== Chlsn (Cholesin) in Mus musculus ==

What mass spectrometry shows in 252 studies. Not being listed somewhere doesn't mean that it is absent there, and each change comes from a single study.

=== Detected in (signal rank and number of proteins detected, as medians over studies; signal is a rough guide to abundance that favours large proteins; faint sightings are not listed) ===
  BMA3.1A7 cells | rank 760 of 5500 (1 study)
  peritoneal macrophages | rank 880 of 6800 (1 study)
  neural stem cells | rank 1300 of 6000 (2 studies, 840 to 1700)
  MEF cells | rank 1200 of 5100 (1 study)
  IMG microglial cells | rank 1500 of 7700 (2 studies, 1200 to 1700)
  leukemia stem cells | rank 1400 of 6100 (2 studies, 960 to 1800)
  LM3 cells | rank 1400 of 5800 (1 study)
  blood myeloid cells | rank 1500 of 6000 (1 study)
  Neuro-2a cells | rank 1100 of 3500 (3 studies, 910 to 1700)
  BV-2 cells | rank 1600 of 6000 (3 studies, 1500 to 2100)
  marginal zone B cells | rank 1600 of 4900 (1 study)
  splenic marginal zone B cells | rank 1600 of 4900 (1 study)
  spinal cord macrophages | rank 2100 of 8400 (1 study)
  hematopoietic progenitor cells | rank 1800 of 6600 (1 study)
  muscle stem cells | rank 1800 of 5900 (2 studies, 1000 to 2600)
  J774A.1 cells | rank 1800 of 5900 (1 study)
  RAW264.7 cells | rank 1800 of 5300 (3 studies, 1400 to 2900)
  microglia | rank 1800 of 5800 (8 studies, middle half 1300 to 2400)
  inhibitory forebrain neurons | rank 1500 of 3800 (1 study)
  mammary tumor cells | rank 1300 of 2800 (2 studies, 1100 to 1400)
  Hoxb8-FL cells | rank 1300 of 2600 (1 study)
  activated B cells | rank 2200 of 7800 (2 studies, 1500 to 3000)
  NIH-3T3 cells | rank 1900 of 5700 (5 studies, 840 to 2800)
  immortalized bone marrow-derived macrophages | rank 1700 of 3900 (4 studies, 1100 to 2400)
  CD8+ T cells | rank 2200 of 6700 (12 studies, middle half 1900 to 2900)
  Paneth cells (Mus musculus with Salmonella enterica) | rank 1900 of 4600 (1 study)
  mIMCD-3 cells | rank 2000 of 5100 (2 studies, 1400 to 2600)
  T cells | rank 2200 of 6100 (3 studies, 1800 to 2400)
  blood progenitor cells | rank 2500 of 8300 (1 study)
  intestinal crypts | rank 1800 of 4100 (1 study)
  neuroblastoma tumor | rank 2600 of 8200 (2 studies, 2300 to 2900)
  Paneth cells | rank 1900 of 4600 (1 study)
  LLC cells | rank 2100 of 5500 (1 study)
  Pfa1 embryonic fibroblasts | rank 1300 of 1900 (1 study)
  pancreatic islets | rank 2700 of 8400 (3 studies, 2400 to 4400)
  pancreas | rank 2500 of 7400 (2 studies, 2200 to 2900)
  CD4+ T cells | rank 2500 of 7100 (5 studies, 2100 to 4400)
  pancreatic cancer cells | rank 2500 of 7100 (1 study)
  kidney medullary cells | rank 2000 of 4200 (1 study)
  primary myoblasts | rank 2200 of 5000 (2 studies, 2000 to 2300)
  ML-1 cells | rank 2500 of 7000 (1 study)
  KP-1 cells | rank 1800 of 3600 (1 study)
  retina | rank 2300 of 5800 (3 studies, 1200 to 2700)
  naive CD4+ T cells | rank 1900 of 3800 (1 study)
  KPK cells | rank 1900 of 3700 (1 study)
  naive CD8+ T cells | rank 2100 of 4700 (2 studies)
  blastocyst | rank 2000 of 4400 (3 studies, 1900 to 2700)
  embryonic stem cells | rank 2200 of 5000 (22 studies, middle half 1800 to 2800)
  ovary | rank 2800 of 7900 (1 study)
  immortalized macrophages | rank 1800 of 3400 (2 studies, 1100 to 2600)
  forebrain excitatory neurons | rank 2100 of 4700 (1 study)
  lymph node T cells | rank 2600 of 7000 (1 study)
  small cell lung cancer cells | rank 2500 of 5700 (1 study)
  B16-F10 cells | rank 2800 of 7400 (1 study)
  CGR8 cells | rank 2600 of 6000 (1 study)
  small intestine | rank 2400 of 5200 (1 study)
  gastruloids | rank 2300 of 5000 (1 study)
  Ba/F3 cells | rank 2200 of 4300 (2 studies, 2000 to 2300)
  Th17 cells | rank 2300 of 4600 (2 studies, 2100 to 2400)
  embryonic fibroblasts | rank 2700 of 6400 (14 studies, middle half 1800 to 2900)
  anterior presomitic mesoderm | rank 2900 of 7500 (1 study)
  B cells | rank 2600 of 6000 (3 studies, 970 to 3600)
  spleen B cells | rank 2600 of 5900 (2 studies)
  brain endothelial cells | rank 2400 of 5200 (2 studies, 130 to 4700)
  hepatoma cells | rank 3200 of 8600 (1 study)
  AML cells | rank 2600 of 5600 (1 study)
  CLU177 cells | rank 2200 of 4100 (1 study)
  fibroblasts | rank 2700 of 6400 (2 studies, 2200 to 3300)
  cortical GFP-negative cells | rank 2200 of 3900 (2 studies, 2000 to 2300)
  cultured microglia | rank 2900 of 7000 (1 study)
  lung tumor | rank 2300 of 4400 (1 study)
  tenocytes | rank 2800 of 6200 (1 study)
  posterior presomitic mesoderm | rank 3000 of 7400 (1 study)
  embryo head | rank 3100 of 7400 (1 study)
  large intestine | rank 3100 of 7300 (1 study)
  lung | rank 3100 of 7000 (5 studies, 2600 to 5500)
  Th2 cells | rank 3100 of 7200 (2 studies, 2600 to 3600)
  Hoxb8 progenitor cells | rank 2600 of 4800 (1 study)
  lens | rank 2100 of 3200 (1 study)
  lineage-negative bone marrow cells | rank 2400 of 4000 (1 study)
  spinal cord stem cell cultures | rank 3300 of 7700 (1 study)
  bone marrow | rank 3400 of 7600 (2 studies, 3200 to 3500)
  preMegE bone marrow progenitors | rank 2500 of 4200 (1 study)
  somites | rank 3400 of 7500 (1 study)
  podocytes | rank 3400 of 7400 (1 study)
  cancer-associated fibroblasts | rank 3000 of 5500 (1 study)
  head | rank 3100 of 5800 (1 study)
  preCFU-E bone marrow progenitors | rank 2700 of 4400 (1 study)
  cardiac outflow tract | rank 3200 of 6200 (1 study)
  pancreatic epithelial cells | rank 3000 of 5400 (1 study)
  cytotoxic T cells | rank 3300 of 6600 (5 studies, 1400 to 4000)
  retinal progenitor cells | rank 2800 of 4700 (1 study)
  spleen | rank 3500 of 7000 (6 studies, 3000 to 4800)
  Hepa 1-6 cells | rank 3600 of 7800 (1 study)
  alveolar type 2 cells | rank 2500 of 3700 (1 study)
  subcutaneous white adipose tissue | rank 3300 of 6100 (1 study)
  bone marrow-derived macrophages | rank 3300 of 6300 (5 studies, 1800 to 4600)
  embryo | rank 3200 of 5700 (1 study)
  gonadal adipose tissue | rank 3400 of 6400 (1 study)
  subcutaneous adipose tissue | rank 3400 of 6200 (2 studies, 1600 to 5200)
  peritoneal exudate cells | rank 2900 of 4700 (1 study)
  activated CD4+ T cells | rank 2900 of 4600 (2 studies, 2500 to 3300)
  bone marrow monocytes | rank 2800 of 4200 (1 study)
  visceral adipose tissue | rank 3400 of 6300 (2 studies, 2400 to 4500)
  thymus | rank 3900 of 7900 (2 studies, 3800 to 3900)
  activated splenocytes | rank 3100 of 5000 (1 study)
  glomerulus | rank 3500 of 6300 (3 studies, 3200 to 5400)
  bone marrow pro/pre-B cells | rank 2900 of 4200 (1 study)
  primary neurons | rank 4200 of 9200 (1 study)
  intestinal organoids | rank 3300 of 5300 (2 studies, 2500 to 4100)
  cortical neurons | rank 3600 of 6200 (2 studies, 2500 to 4600)
  pluripotent stem cells | rank 3800 of 7000 (1 study)
  neural retina | rank 3500 of 5300 (1 study)
  pancreatic cancer organoids | rank 3400 of 5100 (1 study)
  stomach | rank 4200 of 7700 (2 studies, 3600 to 4900)
  intestinal epithelial cells | rank 4100 of 7300 (1 study)
  colon | rank 4400 of 8200 (4 studies, 2900 to 6200)
  B16 cells | rank 3700 of 5600 (1 study)
  spermatogonia | rank 3800 of 5900 (2 studies, 3100 to 4500)
  splenic red pulp macrophages | rank 4100 of 6400 (1 study)
  liver | rank 4300 of 7300 (4 studies, 3300 to 5400)
  testis | rank 4700 of 8400 (3 studies, 3200 to 4800)
  colon epithelium (Mus musculus with Citrobacter rodentium) | rank 4200 of 6300 (1 study)
  brown adipose tissue | rank 4700 of 7900 (1 study)
  heart | rank 4000 of 5800 (2 studies, 3100 to 5000)
  N9 microglia | rank 4200 of 6300 (1 study)
  kidney | rank 4600 of 7500 (2 studies, 3800 to 5500)
  kidney tubules | rank 4400 of 6600 (1 study)
  hepatocytes | rank 4500 of 7100 (2 studies, 4200 to 4900)
  MutuDC cells | rank 4400 of 6400 (1 study)
  cerebellum | rank 4700 of 6900 (1 study)
  gonadal white adipocytes | rank 4900 of 7600 (1 study)
  brain | rank 5600 of 9700 (2 studies, 5300 to 5800)
  forebrain | rank 5200 of 7600 (1 study)
  glomeruli | rank 6000 of 9700 (1 study)
  kidney glomerulus | rank 5800 of 8800 (1 study)

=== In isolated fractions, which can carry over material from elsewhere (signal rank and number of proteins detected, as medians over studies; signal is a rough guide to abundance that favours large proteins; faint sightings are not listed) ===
  embryonic stem cells, chromatin | rank 810 of 5700 (2 studies, 630 to 980)
  embryonic stem cells, nucleus | rank 780 of 4900 (2 studies, 700 to 860)
  early differentiated embryonic stem cells, chromatin | rank 1000 of 4200 (1 study)
  pluripotent stem cells, chromatin | rank 1500 of 5600 (1 study)
  bone marrow, cytoplasm | rank 1900 of 7300 (1 study)

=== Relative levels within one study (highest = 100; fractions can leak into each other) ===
  blastocyst 100, late 1-cell embryo 59, 8-cell embryo 49, morula 45, down to 4-cell embryo 26
  microglia 100, BV-2 cells 67, cultured microglia 18
  fractions of neural stem cells: cytosol 100, whole 51, nucleus 50

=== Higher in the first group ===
  50 uM H2O2 for 12 h vs untreated [mouse 661W photoreceptor-derived cells]: 1.7× (n=3)
  methyl beta-cyclodextrin (24 h) vs vehicle [membrane fraction of bone marrow cells from INR leukemic mice cultured ex vivo]: 1.6× (n=3)
  Spg11 knockout vs wild type, both after LPS priming and intracellular LPS [20,000×g organelle pellet of bone marrow-derived macrophages from mice]: 1.5× (n=4)
  CD3/CD28 stimulation for 48 h vs not stimulated, Foxk1 knockout [CD8+ T cells from wild-type mice]: 1.8× (n=4)
  Clpp knockout vs control, both with non-targeting siRNA [immortalized mouse embryonic fibroblasts]: quantified only in CLPP KO (n=3)
  72 h of epiblast-like cell induction vs untreated [mouse embryonic stem cells (E14TG2a) differentiated towards epiblast-like cells]: 2× (n=4)
  RDEB vs wild type, 3-4 weeks old [forepaws of mice]: quantified only in RDEB 4 wk (n=3)
  wild-type Citrobacter rodentium infection vs uninfected [intestinal epithelial cells isolated from the colon of mice]: 1.6× (n=2)
  hepatocyte Tsc1 knockout with RagA GTP vs wild type [livers of adult female mice after 24 h fasting]: 1.4× (n=4)
  liver-specific Lonp1 knockout vs wild type [liver of mice]: 5.4× (n=3)
  APP NL-G-F knock-in vs wild type, 12 months old [CD11b-positive microglia isolated from cerebrum of mice]: 2.3× (n=3)
  24 h activation with anti-CD3/CD28 vs resting, young mice [naive CD4+ T cells purified from spleens of mice]: 6.6× (n=3)
  valinomycin vs vehicle [mouse NIH-3T3 fibroblasts]: 6.5× (n=3)
  Pkp2 conditional knockout vs control [right ventricle of mice]: 1.4× (n=5)

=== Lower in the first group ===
  Compound 27 Elovl1 inhibitor (5 days) vs vehicle [cytoplasmic fraction of bone marrow cells from INR leukemic mice co-cultured with bone marrow endothelial cells]: 1.8× (n=3)
  Compound 27 Elovl1 inhibitor (7 days) vs vehicle [membrane fraction of bone marrow cells from INR leukemic mice co-cultured with bone marrow endothelial cells]: 1.5× (n=3)
  wild-type C. rodentium-attached cells (6 dpi) vs uninfected [EpCAM+ colonic epithelial cells sorted from distal colon of C57BL/6 mice]: 1.7× (n=3)
  CRM12 C. rodentium-attached cells (6 dpi) vs uninfected [EpCAM+ colonic epithelial cells sorted from distal colon of C57BL/6 mice]: 1.8× (n=3)
  C. rodentium-attached vs non-attached cells, wild-type infection at 6 dpi [EpCAM+ colonic epithelial cells sorted from distal colon of C57BL/6 mice]: 1.8× (n=3)
  C. rodentium-attached vs non-attached cells, CRM12 infection at 6 dpi [EpCAM+ colonic epithelial cells sorted from distal colon of C57BL/6 mice]: 2.3× (n=3)
  Lonp1 siRNA knockdown vs non-targeting siRNA, both in Clpp knockout cells [immortalized mouse embryonic fibroblasts]: quantified only in CLPP KO (n=3)
  day 4 neutrophils vs day 0 progenitors, control cells [neutrophils differentiated from mouse Hoxb8 cells for 4 days vs mouse Hoxb8 cell-derived progenitors, before differentiation]: 3.7× (n=3)
  differentiated enterocyte-like state (Wnt inhibition with IWP-2) vs crypt-like state (Wnt stimulation with CHIR99021) [mini-gut organoids grown from mouse Lgr5+ intestinal stem cells in Matrigel]: 2.7× (n=3)
  differentiated (Wnt inhibition, IWP-2) vs crypt-like (Wnt stimulation, CHIR99021) [mini-gut organoids grown in Matrigel from mouse Lgr5+ intestinal stem cells]: 2.8× (n=3)
  4 weeks vs 1 week of age [kidney of C57BL/6J mice]: 2.7× (n=10)
  postnatal day 1 vs embryonic day 15.5, wild type [whole lenses of postnatal day 1 C57BL/6J mice vs whole lenses of embryonic day 15.5 C57BL/6J mice]: 1.5× (n=3)
  E15.5 vs E14 [neocortex lysate of CD-1 mice]: 1.6× (n=3)
  postnatal day 5 vs day 2 [oocytes isolated from mouse ovaries]: 2.7× (n=6)
  IFN-γ and LPS (24 h) vs untreated [mouse RAW264.7 macrophage cell line]: 6.2× (n=3, technical repeats)
  IL-4 (48 h) vs untreated [mouse RAW264.7 macrophage cell line]: 6.8× (n=3, technical repeats)
  cold (5 °C) vs thermoneutral (30 °C), 3 weeks [subcutaneous white adipose tissue of male C57BL/6J mice]: 1.6× (n=5)

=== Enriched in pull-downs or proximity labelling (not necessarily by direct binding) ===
  FUS pull-down vs control pull-down [affinity pull-downs from cultured mouse cells]: 4.4× (n=4)
  wild-type SFPQ pull-down vs empty vector [co-immunoprecipitations from mouse N2A cells expressing HA-tagged human SFPQ variants or empty vector]: 2.1× (n=4)
  altSFPQ pull-down vs empty vector [co-immunoprecipitations from mouse N2A cells expressing HA-tagged human SFPQ variants or empty vector]: 2.3× (n=4)
  p3xFlag-HMGB1 pull-down vs non-tagged HMGB1 control, both LPS-treated [anti-FLAG pull-downs from culture supernatant of mouse SIM-A9 microglial cells with doxycycline-induced HMGB1 expression]: 2.2× (n=3)

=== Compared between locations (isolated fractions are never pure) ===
  nucleus vs cytosol [mouse neural stem cells]: 2.1× lower (n=4)
  sorted mast cells vs total peritoneal exudate cells [Mus musculus]: 23× lower (n=6)

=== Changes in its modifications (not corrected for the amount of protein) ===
  S180 phosphorylation (Q9CXL3): MEK inhibitor vs DMSO [mouse Ba/F3 pro-B cells expressing JAK2 V617F]: 14× lower (n=4)
  S180 phosphorylation (Q9CXL3): 450 mOsm/l medium vs 350 mOsm/l control, both at 37 °C [quiescent primary lung fibroblasts from mice, grown to confluence in culture]: 1.7× lower (n=2)
  S48 phosphorylation (Q9CXL3): quizartinib (24 h) vs untreated [mouse Ba/F3 cells expressing FLT3-ITD with the insertion in the juxtamembrane domain]: 1.5× higher (n=4)